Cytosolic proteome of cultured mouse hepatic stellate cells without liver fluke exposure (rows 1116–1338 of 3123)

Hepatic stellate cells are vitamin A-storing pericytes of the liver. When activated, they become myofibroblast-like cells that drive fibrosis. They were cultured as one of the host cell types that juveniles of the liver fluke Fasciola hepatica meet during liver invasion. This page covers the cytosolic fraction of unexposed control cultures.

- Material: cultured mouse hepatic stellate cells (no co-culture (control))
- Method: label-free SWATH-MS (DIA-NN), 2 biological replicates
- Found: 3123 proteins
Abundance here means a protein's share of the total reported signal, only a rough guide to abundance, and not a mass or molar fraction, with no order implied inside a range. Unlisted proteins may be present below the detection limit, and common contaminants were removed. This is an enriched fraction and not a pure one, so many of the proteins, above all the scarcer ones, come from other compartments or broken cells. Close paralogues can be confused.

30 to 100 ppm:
gene name	name
Aaas	Aladin
Acaca	Acetyl-CoA carboxylase 1
Ada	Adenosine deaminase
Adh7	All-trans-retinol dehydrogenase [NAD(+)] ADH7
Ado	2-aminoethanethiol dioxygenase
Aga	N(4)-(beta-N-acetylglucosaminyl)-L-asparaginase
Ak3	GTP:AMP phosphotransferase AK3, mitochondrial
Anapc2	Anaphase-promoting complex subunit 2
Anp32e	Acidic leucine-rich nuclear phosphoprotein 32 family member E
Ap1s1	AP-1 complex subunit sigma-1A
Ap2a2	AP-2 complex subunit alpha-2
Ap3b1	AP-3 complex subunit beta-1
Apeh	Acylamino-acid-releasing enzyme
Arl2	ADP-ribosylation factor-like protein 2
Arl6ip5	PRA1 family protein 3
Arl8a/Arl8b	ADP-ribosylation factor-like protein 8A
Arsb	Arylsulfatase B
Asl	Argininosuccinate lyase
Aspscr1	Tether containing UBX domain for GLUT4
Atp5f1d	ATP synthase F(1) complex subunit delta, mitochondrial
Atp6v1c1	V-type proton ATPase subunit C 1
Bag6	Large proline-rich protein BAG6
Blvra	Biliverdin reductase A
Bola2	BolA-like protein 2
Btf3	Transcription factor BTF3
Bub3	Mitotic checkpoint protein BUB3
Cab39	Calcium-binding protein 39
Canx	Calnexin
Capg	Macrophage-capping protein
Carm1	Histone-arginine methyltransferase CARM1
Ccdc93	Coiled-coil domain-containing protein 93
Cd2ap	CD2-associated protein
Cdh2	Cadherin-2
Chchd2	Coiled-coil-helix-coiled-coil-helix domain-containing protein 2
Ckap5	Cytoskeleton-associated protein 5
Clns1a	Methylosome subunit pICln
Cnot1	CCR4-NOT transcription complex subunit 1
Col2a1	Collagen alpha-1(II) chain
Col5a1	Collagen alpha-1(V) chain
Colgalt1	Procollagen galactosyltransferase 1
Commd2	COMM domain-containing protein 2
Cope	Coatomer subunit epsilon
Cops5	COP9 signalosome complex subunit 5
Copz2	Coatomer subunit zeta-2
Coro1c	Coronin-1C
Crtap	Cartilage-associated protein
Csk	Tyrosine-protein kinase CSK
Csrp1	Cysteine and glycine-rich protein 1
Ctnnbl1	Beta-catenin-like protein 1
Ctnnd1	Catenin delta-1
Cul5	Cullin-5
Dab2	Disabled homolog 2
Dag1	Dystroglycan 1
Dbi	Acyl-CoA-binding protein
Dctn3	Dynactin subunit 3
Ddx19a	ATP-dependent RNA helicase DDX19A
Ddx39b	Spliceosome RNA helicase Ddx39b
Ddx42	ATP-dependent RNA helicase DDX42
Dhx29	ATP-dependent RNA helicase DHX29
Dis3	Exosome complex exonuclease RRP44
Dkc1	H/ACA ribonucleoprotein complex subunit DKC1
Dld	Dihydrolipoyl dehydrogenase, mitochondrial
Dnajc2	DnaJ homolog subfamily C member 2
Dnph1	5-hydroxymethyl-dUMP N-hydrolase
Dohh	Deoxyhypusine hydroxylase
Dpp7	Dipeptidyl peptidase 2
Dpysl4	Dihydropyrimidinase-related protein 4
Ech1	Delta(3,5)-Delta(2,4)-dienoyl-CoA isomerase, mitochondrial
Ecpas	Proteasome adapter and scaffold protein ECM29
Egfr	Epidermal growth factor receptor
Ehd2	EH domain-containing protein 2
Eif4g2	Eukaryotic translation initiation factor 4 gamma 2
Elp1	Elongator complex protein 1
Eng	Endoglin
Fkbp7	Peptidyl-prolyl cis-trans isomerase FKBP7
Fmr1	Fragile X messenger ribonucleoprotein 1
Ftsj3	pre-rRNA 2'-O-ribose RNA methyltransferase FTSJ3
Fubp1	Far upstream element-binding protein 1
Fxr1	RNA-binding protein FXR1
Galk2	N-acetylgalactosamine kinase
Gclm	Glutamate--cysteine ligase regulatory subunit
Gdi1	Rab GDP dissociation inhibitor alpha
Glud1	Glutamate dehydrogenase 1, mitochondrial
H1-0	Histone H1.0
Hat1	Histone acetyltransferase type B catalytic subunit
Hibch	3-hydroxyisobutyryl-CoA hydrolase, mitochondrial
Hnrnpdl	Heterogeneous nuclear ribonucleoprotein D-like
Hnrnph1	Heterogeneous nuclear ribonucleoprotein H
Htra2	Serine protease HTRA2, mitochondrial
Idh3a	Isocitrate dehydrogenase [NAD] subunit alpha, mitochondrial
Ilf2	Interleukin enhancer-binding factor 2
Kpna3	Importin subunit alpha-4
Lactb2	Endoribonuclease LACTB2
Larp4	La-related protein 4
Larp7	La-related protein 7
Lima1	LIM domain and actin-binding protein 1
Lrrc47	Leucine-rich repeat-containing protein 47
Lsm7	U6 snRNA-associated Sm-like protein LSm7
Luc7l	Putative RNA-binding protein Luc7-like 1
Macf1	Microtubule-actin cross-linking factor 1, isoforms 1/2/3/4
Map2k1	Dual specificity mitogen-activated protein kinase kinase 1
Map6	Microtubule-associated protein 6
Mesd	LRP chaperone MESD
Mettl1	tRNA (guanine-N(7)-)-methyltransferase
Mob1b/Mob1a	MOB kinase activator 1B
Morf4l2	Mortality factor 4-like protein 2
Mrps9	Small ribosomal subunit protein uS9m
Msh2	DNA mismatch repair protein Msh2
Mtcl2	Microtubule cross-linking factor 2
Mtrex	Exosome RNA helicase MTR4
Naa25	N-alpha-acetyltransferase 25, NatB auxiliary subunit
Naa50	N-alpha-acetyltransferase 50
Nae1	NEDD8-activating enzyme E1 regulatory subunit
Naga	Alpha-N-acetylgalactosaminidase
Ndrg1	Protein NDRG1
Nop58	Nucleolar protein 58
Nrdc	Nardilysin
Nt5c	5'(3')-deoxyribonucleotidase, cytosolic type
Nucb2	Nucleobindin-2
Nudcd1	NudC domain-containing protein 1
Nudcd2	NudC domain-containing protein 2
Nudt3	Diphosphoinositol polyphosphate phosphohydrolase 1
Nxf1	Nuclear RNA export factor 1
Ogfr	Opioid growth factor receptor
Oxsr1	Serine/threonine-protein kinase OSR1
P3h1	Prolyl 3-hydroxylase 1
Pak1ip1	p21-activated protein kinase-interacting protein 1
Parva	Alpha-parvin
Pc	Pyruvate carboxylase, mitochondrial
Pck2	Phosphoenolpyruvate carboxykinase [GTP], mitochondrial
Pcmt1	Protein-L-isoaspartate(D-aspartate) O-methyltransferase
Pcnp	PEST proteolytic signal-containing nuclear protein
Pcolce	Procollagen C-endopeptidase enhancer 1
Pdcd10	Programmed cell death protein 10
Pdlim7	PDZ and LIM domain protein 7
Pdxdc1	Pyridoxal-dependent decarboxylase domain-containing protein 1
Pes1	Pescadillo homolog
Pfdn1	Prefoldin subunit 1
Pfdn5	Prefoldin subunit 5
Pfn2	Profilin-2
Pgm2	Phosphopentomutase
Phf5a	PHD finger-like domain-containing protein 5A
Pla2g15	Lysosomal phospholipase A and acyltransferase
Plod3	Multifunctional procollagen lysine hydroxylase and glycosyltransferase LH3
Polr2e	DNA-directed RNA polymerases I, II, and III subunit RPABC1
Polr3b	DNA-directed RNA polymerase III subunit RPC2
Ppih	Peptidyl-prolyl cis-trans isomerase H
Ppil1	Peptidyl-prolyl cis-trans isomerase-like 1
Ppm1b	Protein phosphatase 1B
Ppp1cb	Serine/threonine-protein phosphatase PP1-beta catalytic subunit
Ppp2r2a	Serine/threonine-protein phosphatase 2A 55 kDa regulatory subunit B alpha isoform
Ppp2r5c	Serine/threonine-protein phosphatase 2A 56 kDa regulatory subunit gamma isoform
Ppp4c	Serine/threonine-protein phosphatase 4 catalytic subunit
Ppp4r1	Serine/threonine-protein phosphatase 4 regulatory subunit 1
Prkaca/Prkacb	cAMP-dependent protein kinase catalytic subunit alpha
Prpf3	U4/U6 small nuclear ribonucleoprotein Prp3
Prpf31	U4/U6 small nuclear ribonucleoprotein Prp31
Prrc2c	Protein PRRC2C
Psmf1	Proteasome inhibitor PI31 subunit
Ptgis	Prostacyclin synthase
Ptpa	Serine/threonine-protein phosphatase 2A activator
Ptpn11	Tyrosine-protein phosphatase non-receptor type 11
Pum1	Pumilio homolog 1
Qki	KH domain-containing RNA-binding protein QKI
Rab5c	Ras-related protein Rab-5C
Rad23a	UV excision repair protein RAD23 homolog A
Rfc3	Replication factor C subunit 3
Rfc4	Replication factor C subunit 4
Rheb	GTP-binding protein Rheb
Rlig1	RNA ligase 1
Rpa1	Replication protein A 70 kDa DNA-binding subunit
Rpa2	Replication protein A 32 kDa subunit
Rrbp1	Ribosome-binding protein 1
Sbds	Ribosome maturation protein SBDS
Sec13	Protein SEC13 homolog
Sec23a	Protein transport protein Sec23A
Sec23b	Protein transport protein Sec23B
Sec24c	SEC24 homolog C, COPII coat complex component
Sf3a2	Splicing factor 3A subunit 2
Sf3a3	Splicing factor 3A subunit 3
Slc25a11	Mitochondrial 2-oxoglutarate/malate carrier protein
Slc25a3	Solute carrier family 25 member 3
Slc3a2	Amino acid transporter heavy chain SLC3A2
Snrpf	Small nuclear ribonucleoprotein F
Snx1	Sorting nexin-1
Snx5	Sorting nexin-5
Sod2	Superoxide dismutase [Mn], mitochondrial
Sqstm1	Sequestosome-1
Srp72	Signal recognition particle subunit SRP72
Strn3	Striatin-3
Stx4	Syntaxin-4
Supt6h	Transcription elongation factor SPT6
Swap70	Switch-associated protein 70
Thop1	Thimet oligopeptidase
Tia1/Tial1	Cytotoxic granule associated RNA binding protein TIA1
Timm13	Mitochondrial import inner membrane translocase subunit Tim13
Tns1	Tensin-1
Tom1	Target of Myb1 membrane trafficking protein
transcript=maker-scaffold10x_19_pilon-snap-gene-0.108-mRNA-1	
transcript=maker-scaffold10x_520_pilon-snap-gene-0.12-mRNA-1	
Trim47	E3 ubiquitin-protein ligase TRIM47
Tsg101	Tumor susceptibility gene 101 protein
Tsnax	Translin-associated protein X
Ttn	Titin
Tubg1	Tubulin gamma-1 chain
Txndc9	Thioredoxin domain-containing protein 9
U2af2	Splicing factor U2AF 65 kDa subunit
Uap1	UDP-N-acetylhexosamine pyrophosphorylase
Uba3	NEDD8-activating enzyme E1 catalytic subunit
Uba6	Ubiquitin-like modifier-activating enzyme 6
Ube2r2	Ubiquitin-conjugating enzyme E2 R2
Ube4b	Ubiquitin conjugation factor E4 B
Ubl5	Ubiquitin-like protein 5
Ublcp1	Ubiquitin-like domain-containing CTD phosphatase 1
Ubr4	E3 ubiquitin-protein ligase UBR4
Ufd1	Ubiquitin recognition factor in ER-associated degradation protein 1
Usp47	Ubiquitin carboxyl-terminal hydrolase 47
Vcam1	Vascular cell adhesion protein 1
Vps25	Vacuolar protein-sorting-associated protein 25
Vps4b	Vacuolar protein sorting-associated protein 4B
Wasf2	Actin-binding protein WASF2
Wbp2	WW domain-binding protein 2
Wrnip1	ATPase WRNIP1